# Bacillus subtilis Isochorismatase (dhbB)

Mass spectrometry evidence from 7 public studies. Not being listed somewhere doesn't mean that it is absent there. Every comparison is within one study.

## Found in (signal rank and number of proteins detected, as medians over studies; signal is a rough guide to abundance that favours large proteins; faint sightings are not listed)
• pellicle biofilm [rank 280 of 2500 (1 study)]
• cultured cells [rank 560 of 1700 (6 studies, 330 to 850)]

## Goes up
• transition phase vs late exponential phase, wild type — Bacillus subtilis 168 cells grown in LB — 5.7x (n=4)
• transition phase vs late exponential phase, ymcA deletion — Bacillus subtilis 168 cells grown in LB — 2.6x (n=4)
• transition phase vs late exponential phase, (p)ppGpp0 ymcA double mutant — Bacillus subtilis 168 cells grown in LB — 1.7x (n=4)
• 20 h vs 8 h of biofilm growth — pellicle biofilm of Bacillus subtilis NCIB 3610 — 8x (n=3)
• 32 h vs 8 h of biofilm growth — pellicle biofilm of Bacillus subtilis NCIB 3610 — 4.5x (n=3)

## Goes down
• ymcA deletion vs wild type, late exponential phase — Bacillus subtilis 168 cells grown in LB — 2x (n=4)
• ymcA deletion vs (p)ppGpp0 parent, late exponential phase — Bacillus subtilis 168 cells grown in LB — 1.9x (n=4)